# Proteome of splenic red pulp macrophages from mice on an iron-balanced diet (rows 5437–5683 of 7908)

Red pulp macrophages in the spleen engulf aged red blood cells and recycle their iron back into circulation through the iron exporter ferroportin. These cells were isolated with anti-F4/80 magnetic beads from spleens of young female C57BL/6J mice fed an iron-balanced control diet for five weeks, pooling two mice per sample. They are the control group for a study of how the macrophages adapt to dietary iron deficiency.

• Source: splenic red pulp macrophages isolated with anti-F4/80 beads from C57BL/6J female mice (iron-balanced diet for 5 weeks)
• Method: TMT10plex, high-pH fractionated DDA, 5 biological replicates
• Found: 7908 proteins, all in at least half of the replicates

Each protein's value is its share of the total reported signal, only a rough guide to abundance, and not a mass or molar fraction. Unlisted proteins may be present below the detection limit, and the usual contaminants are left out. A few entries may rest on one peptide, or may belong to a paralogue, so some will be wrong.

5437. Psen1 (Presenilin-1); 19 ppm
5438. Emc6 (ER membrane protein complex subunit 6); 19 ppm
5439. Bco2 (Beta,beta-carotene 9',10'-oxygenase); 19 ppm
5440. Sh3bp5 (SH3 domain-binding protein 5); 19 ppm
5441. Trmt11 (tRNA (guanine(10)-N2)-methyltransferase homolog); 19 ppm
5442. Coq5 (2-methoxy-6-polyprenyl-1,4-benzoquinol methylase, mitochondrial); 19 ppm
5443. Klhl11 (Kelch-like protein 11); 19 ppm
5444. Rad54l2 (Helicase ARIP4); 19 ppm
5445. Timm22 (Mitochondrial import inner membrane translocase subunit Tim22); 19 ppm
5446. Slc39a11 (Zinc transporter ZIP11); 19 ppm
5447. Dpy19l3 (Protein C-mannosyl-transferase DPY19L3); 19 ppm
5448. Mvb12a (Multivesicular body subunit 12A); 19 ppm
5449. Acp5 (Tartrate-resistant acid phosphatase type 5); 19 ppm
5450. Znf207 (BUB3-interacting and GLEBS motif-containing protein ZNF207); 19 ppm
5451. Slc2a1 (Solute carrier family 2, facilitated glucose transporter member 1); 19 ppm
5452. Azi2 (5-azacytidine-induced protein 2); 19 ppm
5453. Trmt61a (tRNA (adenine(58)-N(1))-methyltransferase catalytic subunit TRMT61A); 19 ppm
5454. Lrguk (Leucine-rich repeat and guanylate kinase domain-containing protein); 19 ppm
5455. Siglec12 (Sialic acid-binding Ig-like lectin 12); 19 ppm
5456. Pros1 (Vitamin K-dependent protein S); 19 ppm
5457. Kmt5c (Histone-lysine N-methyltransferase KMT5C); 19 ppm
5458. Smpdl3b (Acid sphingomyelinase-like phosphodiesterase 3b); 19 ppm
5459. Zfp407 (MCG1556, isoform CRA_b); 19 ppm
5460. Card19 (Protein 1110007C09Rik); 19 ppm
5461. Tmed1 (Transmembrane emp24 domain-containing protein 1); 19 ppm
5462. Plscr3 (Phospholipid scramblase 3); 19 ppm
5463. Ska2 (SKA complex subunit 2); 19 ppm
5464. Mfsd2b (Major facilitator superfamily domain-containing protein 2B); 19 ppm
5465. Card9 (Caspase recruitment domain-containing protein 9); 19 ppm
5466. Cenpa (Centromere protein A, isoform CRA_f); 19 ppm
5467. Frk (Tyrosine-protein kinase FRK); 19 ppm
5468. Rexo1 (RNA exonuclease 1 homolog); 19 ppm
5469. Dxo (DOM-3 homolog Z (C. elegans), isoform CRA_a); 19 ppm
5470. Wiz (Protein Wiz); 19 ppm
5471. Msmo1 (Methylsterol monooxygenase 1); 19 ppm
5472. Cyb561a3 (Lysosomal membrane ascorbate-dependent ferrireductase CYB561A3); 19 ppm
5473. Spg7 (Paraplegin); 19 ppm
5474. E9Q3B5 (Putative ubiquitin carboxyl-terminal hydrolase 50); 19 ppm
5475. Hdac4 (Histone deacetylase 4); 19 ppm
5476. Sumf2 (Inactive C-alpha-formylglycine-generating enzyme 2); 19 ppm
5477. Guf1 (Translation factor Guf1, mitochondrial); 19 ppm
5478. Dtnb (Dystrobrevin); 19 ppm
5479. Fbll1 (RNA 2'-O-methyltransferase FBLL1); 19 ppm
5480. Steep1 (STING ER exit protein); 19 ppm
5481. Fam118b (Protein FAM118B); 19 ppm
5482. Tprg1l (Tumor protein p63-regulated gene 1-like protein); 19 ppm
5483. Bsdc1 (BSD domain-containing protein 1); 19 ppm
5484. Lias (Lipoyl synthase, mitochondrial); 19 ppm
5485. Lipt1 (Lipoyl amidotransferase LIPT1, mitochondrial); 19 ppm
5486. Cept1 (Choline/ethanolaminephosphotransferase 1); 19 ppm
5487. Add2 (Beta-adducin); 19 ppm
5488. Olfr419 (Olfactory receptor); 19 ppm
5489. Srp14 (Signal recognition particle 14 kDa protein); 19 ppm
5490. Gramd1a (GRAM domain-containing protein 1A); 19 ppm
5491. Cdc42bpg (Serine/threonine-protein kinase MRCK gamma); 19 ppm
5492. Llgl1 (Lethal(2) giant larvae protein homolog 1); 19 ppm
5493. Caap1 (Caspase activity and apoptosis inhibitor 1); 19 ppm
5494. Cd38 (ADP-ribosyl cyclase/cyclic ADP-ribose hydrolase 1); 19 ppm
5495. Lbp (Lipopolysaccharide-binding protein); 19 ppm
5496. Cdan1 (Codanin-1); 19 ppm
5497. Ffar2 (Free fatty acid receptor 2); 19 ppm
5498. Sft2d2 (Vesicle transport protein SFT2B); 19 ppm
5499. Dusp12 (Dual-specificity protein phosphatase 12); 19 ppm
5500. Kifc5b (Kinesin-like protein); 19 ppm
5501. Ms4a1 (B-lymphocyte antigen CD20); 19 ppm
5502. Limk1 (LIM domain kinase 1); 19 ppm
5503. Epc1 (Enhancer of polycomb homolog 1); 19 ppm
5504. Snx10 (Sorting nexin-10); 19 ppm
5505. Necap1 (Adaptin ear-binding coat-associated protein 1); 19 ppm
5506. Tk1 (Thymidine kinase, cytosolic); 19 ppm
5507. Akap11 (Protein Akap11); 19 ppm
5508. Irak3 (Interleukin-1 receptor-associated kinase 3); 19 ppm
5509. Zfp106 (Zinc finger protein 106); 19 ppm
5510. Nabp2 (SOSS complex subunit B1); 19 ppm
5511. Clec10a (C-type lectin domain family 10 member A); 19 ppm
5512. Xylb (Xylulose kinase); 19 ppm
5513. Nanp (N-acylneuraminate-9-phosphatase); 19 ppm
5514. Snrpe (Small nuclear ribonucleoprotein E); 19 ppm
5515. Ift140 (Intraflagellar transport protein 140 homolog); 19 ppm
5516. Tmem268 (Transmembrane protein 268); 19 ppm
5517. Znf280c (Zinc finger protein 280C); 19 ppm
5518. Ms4a6b (Membrane-spanning 4-domains subfamily A member 6B); 18 ppm
5519. Atp6v1g1 (ATPase, H+ transporting, lysosomal V1 subunit G1); 18 ppm
5520. Mau2 (MAU2 chromatid cohesion factor homolog); 18 ppm
5521. Gmfb (Glia maturation factor beta); 18 ppm
5522. Zmym3 (Zinc finger MYM-type protein 3); 18 ppm
5523. Phip (PH-interacting protein); 18 ppm
5524. Fadd (FAS-associated death domain protein); 18 ppm
5525. Lamtor1 (Ragulator complex protein LAMTOR1); 18 ppm
5526. Trim35 (Tripartite motif-containing 35); 18 ppm
5527. Nop9 (Nucleolar protein 9); 18 ppm
5528. Mapk8 (Mitogen-activated protein kinase); 18 ppm
5529. RO60 (RNA-binding protein Ro60); 18 ppm
5530. Slc2a8 (Solute carrier family 2, facilitated glucose transporter member 8); 18 ppm
5531. Usp6nl (USP6 N-terminal-like protein); 18 ppm
5532. Apoc1 (Apolipoprotein C-I); 18 ppm
5533. Mras (Ras-related protein M-Ras); 18 ppm
5534. Cyp4b1 (Cytochrome P450 4B1); 18 ppm
5535. Mcam (Cell surface glycoprotein MUC18); 18 ppm
5536. Ipo13 (Importin-13); 18 ppm
5537. Wbscr27 (Protein Wbscr27); 18 ppm
5538. Wdr90 (WD repeat-containing protein 90); 18 ppm
5539. Dr1 (Protein Dr1); 18 ppm
5540. Tmem126a (Transmembrane protein 126A); 18 ppm
5541. Stard7 (StAR-related lipid transfer protein 7, mitochondrial); 18 ppm
5542. Tdrd3 (Tudor domain-containing protein 3); 18 ppm
5543. Rcbtb1 (RCC1 and BTB domain-containing protein 1); 18 ppm
5544. Adhfe1 (Hydroxyacid-oxoacid transhydrogenase, mitochondrial); 18 ppm
5545. Ldb1 (LIM domain-binding protein 1); 18 ppm
5546. Tpst2 (Protein-tyrosine sulfotransferase 2); 18 ppm
5547. Klf13 (Krueppel-like factor 13); 18 ppm
5548. Nsd2 (Histone-lysine N-methyltransferase NSD2); 18 ppm
5549. Ing5 (Inhibitor of growth protein 5); 18 ppm
5550. Tor2a (Torsin-2A); 18 ppm
5551. Art2b (T-cell ecto-ADP-ribosyltransferase 2); 18 ppm
5552. Phospho2 (Pyridoxal phosphate phosphatase PHOSPHO2); 18 ppm
5553. Sfxn5 (Sideroflexin); 18 ppm
5554. Acot1 (Acyl-coenzyme A thioesterase 1); 18 ppm
5555. Msl2 (E3 ubiquitin-protein ligase MSL2); 18 ppm
5556. Mpg (DNA-3-methyladenine glycosylase); 18 ppm
5557. Tnpo2 (Transportin-2); 18 ppm
5558. Myadm (Myeloid-associated differentiation marker); 18 ppm
5559. Ei24 (Etoposide induced 2.4 mRNA); 18 ppm
5560. Tmem179b (Transmembrane protein 179B); 18 ppm
5561. Tpmt (Thiopurine S-methyltransferase); 18 ppm
5562. Pms1 (Protein Pms1); 18 ppm
5563. Ifit1bl2 (Protein Ifit1bl2); 18 ppm
5564. H2bc14 (Histone H2B); 18 ppm
5565. Slc7a6 (Y+L amino acid transporter 2); 18 ppm
5566. Entpd4 (Ectonucleoside triphosphate diphosphohydrolase 4); 18 ppm
5567. Lace1 (Lactation elevated protein 1); 18 ppm
5568. Taf4 (Protein Taf4); 18 ppm
5569. Slc4a2 (Anion exchange protein); 18 ppm
5570. Ndrg3 (Protein NDRG3); 18 ppm
5571. Adh1 (Alcohol dehydrogenase 1); 18 ppm
5572. Ppp1r37 (Protein phosphatase 1 regulatory subunit 37); 18 ppm
5573. Cnnm4 (Metal transporter CNNM4); 18 ppm
5574. Wdr45 (WD repeat domain phosphoinositide-interacting protein 4); 18 ppm
5575. Mrpl33 (Large ribosomal subunit protein bL33m); 18 ppm
5576. Lemd2 (LEM domain-containing protein 2); 18 ppm
5577. Psen2 (Presenilin); 18 ppm
5578. Snx12 (Sorting nexin-12); 18 ppm
5579. H2-L (H-2 class I histocompatibility antigen, L-D alpha chain); 18 ppm
5580. Nfix (Nuclear factor 1); 18 ppm
5581. Dennd1c (DENN domain-containing protein 1C); 18 ppm
5582. Sytl1 (Synaptotagmin-like protein 1); 18 ppm
5583. Psenen (Gamma-secretase subunit PEN-2); 18 ppm
5584. Txndc11 (Thioredoxin domain-containing protein 11); 18 ppm
5585. Poll (DNA polymerase lambda); 18 ppm
5586. Dcaf6 (DDB1- and CUL4-associated factor 6); 18 ppm
5587. Actr5 (Actin-related protein 5); 18 ppm
5588. Csnk1g1 (Casein kinase I isoform gamma-1); 18 ppm
5589. Qsox1 (Sulfhydryl oxidase 1); 18 ppm
5590. Prrc2a (Protein PRRC2A); 18 ppm
5591. Snrnp27 (U4/U6.U5 small nuclear ribonucleoprotein 27 kDa protein); 18 ppm
5592. Eif2ak3 (Eukaryotic translation initiation factor 2-alpha kinase 3); 18 ppm
5593. Kel (Kell blood group glycoprotein homolog); 18 ppm
5594. Ppp2r2d (Serine/threonine-protein phosphatase 2A 55 kDa regulatory subunit B delta isoform); 18 ppm
5595. Actbl2 (Beta-actin-like protein 2); 18 ppm
5596. Aspa (Aspartoacylase); 18 ppm
5597. Phrf1 (PHD and RING finger domain-containing protein 1); 18 ppm
5598. Nop16 (Nucleolar protein 16); 18 ppm
5599. Zcchc17 (Zinc finger CCHC domain-containing protein 17); 17 ppm
5600. Xrcc4 (DNA repair protein XRCC4); 17 ppm
5601. Dgat1 (O-acyltransferase); 17 ppm
5602. Prss57 (Serine protease 57); 17 ppm
5603. Rnaseh2b (Ribonuclease H2 subunit B); 17 ppm
5604. Retreg1 (Reticulophagy regulator 1); 17 ppm
5605. Wbscr16 (RCC1-like G exchanging factor-like protein); 17 ppm
5606. Usp38 (Ubiquitin carboxyl-terminal hydrolase 38); 17 ppm
5607. Mtnd5 (NADH-ubiquinone oxidoreductase chain 5); 17 ppm
5608. Dbn1 (Drebrin); 17 ppm
5609. Ripor1 (Rho family-interacting cell polarization regulator 1); 17 ppm
5610. Rbm47 (RNA-binding protein 47); 17 ppm
5611. Sos1 (Son of sevenless homolog 1); 17 ppm
5612. Klhl9 (Kelch-like protein 9); 17 ppm
5613. Cnr2 (Cannabinoid receptor 2); 17 ppm
5614. Kctd14 (Protein Kctd14); 17 ppm
5615. Pira2 (Protein Pira2); 17 ppm
5616. Grn (Granulins); 17 ppm
5617. Tspan15 (Tetraspanin-15); 17 ppm
5618. Usp36 (Ubiquitin carboxyl-terminal hydrolase 36); 17 ppm
5619. Ctsf (Cathepsin F); 17 ppm
5620. Rsf1 (Protein Rsf1); 17 ppm
5621. Lrrc8d (Volume-regulated anion channel subunit LRRC8D); 17 ppm
5622. Ube2g2 (Ubiquitin-conjugating enzyme E2 G2); 17 ppm
5623. Cmtm4 (CKLF-like MARVEL transmembrane domain-containing protein 4); 17 ppm
5624. Krt19 (Keratin, type I cytoskeletal 19); 17 ppm
5625. Tbc1d24 (TBC1 domain family member 24); 17 ppm
5626. Sidt1 (SID1 transmembrane family member 1); 17 ppm
5627. Idnk (Probable gluconokinase); 17 ppm
5628. Tmem199 (Expressed sequence AI316787); 17 ppm
5629. Chmp7 (Charged multivesicular body protein 7); 17 ppm
5630. Rnaseh1 (Ribonuclease H1); 17 ppm
5631. Dpy30 (Protein dpy-30 homolog); 17 ppm
5632. Kif1c (Kinesin-like protein KIF1C); 17 ppm
5633. Fbp1 (Fructose-1,6-bisphosphatase 1); 17 ppm
5634. Hsd17b7 (3-keto-steroid reductase/17-beta-hydroxysteroid dehydrogenase 7); 17 ppm
5635. Rfesd (Rieske domain-containing protein); 17 ppm
5636. Heatr6 (HEAT repeat-containing protein 6); 17 ppm
5637. Lpp (Lipoma-preferred partner homolog); 17 ppm
5638. Galnt4 (Polypeptide N-acetylgalactosaminyltransferase 4); 17 ppm
5639. Chek1 (Serine/threonine-protein kinase Chk1); 17 ppm
5640. Raph1 (Protein Raph1); 17 ppm
5641. Furin (Furin); 17 ppm
5642. Rps6kb2 (Ribosomal protein S6 kinase beta-2); 17 ppm
5643. Abca3 (Phospholipid-transporting ATPase ABCA3); 17 ppm
5644. Dgkg (Diacylglycerol kinase gamma); 17 ppm
5645. Pilrb1 (Paired immunoglobulin-like type 2 receptor beta); 17 ppm
5646. Rwdd4a (RWD domain-containing protein 4); 17 ppm
5647. Ppm1k (Protein phosphatase 1K (PP2C domain containing)); 17 ppm
5648. Fli1 (Friend leukemia integration 1 transcription factor); 17 ppm
5649. Cd209b (CD209 antigen-like protein B); 17 ppm
5650. Slamf6 (SLAM family member 6); 17 ppm
5651. Zfp217 (Protein Zfp217); 17 ppm
5652. Hdac5 (Histone deacetylase); 17 ppm
5653. Fkbp9 (Peptidyl-prolyl cis-trans isomerase FKBP9); 17 ppm
5654. Maz (Myc-associated zinc finger protein); 17 ppm
5655. Gtf2h3 (General transcription factor IIH subunit 3); 17 ppm
5656. Zswim8 (Zinc finger SWIM domain-containing protein 8); 17 ppm
5657. Dhrs13 (Dehydrogenase/reductase SDR family member 13); 17 ppm
5658. Gpn1 (GPN-loop GTPase 1); 17 ppm
5659. Fbxo45 (F-box/SPRY domain-containing protein 1); 17 ppm
5660. Rce1 (CAAX prenyl protease 2); 17 ppm
5661. Mrpl12 (Large ribosomal subunit protein bL12m); 17 ppm
5662. Reep4 (Receptor expression-enhancing protein 4); 17 ppm
5663. Dpcd (Protein DPCD); 17 ppm
5664. Ankrd31 (Ankyrin repeat domain-containing protein 31); 17 ppm
5665. Map3k8 (Mitogen-activated protein kinase kinase kinase 8); 17 ppm
5666. Eif4e2 (Eukaryotic translation initiation factor 4E type 2); 17 ppm
5667. Mars2 (Methionine--tRNA ligase, mitochondrial); 17 ppm
5668. Cadm3 (Cell adhesion molecule 3); 17 ppm
5669. Emc10 (ER membrane protein complex subunit 10); 17 ppm
5670. Plcb4 (Phosphoinositide phospholipase C); 17 ppm
5671. Tti1 (TELO2-interacting protein 1 homolog); 16 ppm
5672. Rad9a (Cell cycle checkpoint control protein RAD9A); 16 ppm
5673. Pias1 (E3 SUMO-protein ligase PIAS1); 16 ppm
5674. Sco2 (Protein SCO2 homolog, mitochondrial); 16 ppm
5675. Serinc1 (Axotomy induced glycoprotein 2); 16 ppm
5676. Il17ra (Interleukin-17 receptor A); 16 ppm
5677. Sirpb1b (Protein Sirpb1b); 16 ppm
5678. Cetn2 (Centrin-2); 16 ppm
5679. Rsad2 (S-adenosylmethionine-dependent nucleotide dehydratase RSAD2); 16 ppm
5680. Igkv19-93 (Protein Igkv19-93); 16 ppm
5681. Atad5 (ATPase family AAA domain-containing protein 5); 16 ppm
5682. Casp4 (Caspase-4); 16 ppm
5683. Prdm10 (PR domain zinc finger protein 10); 16 ppm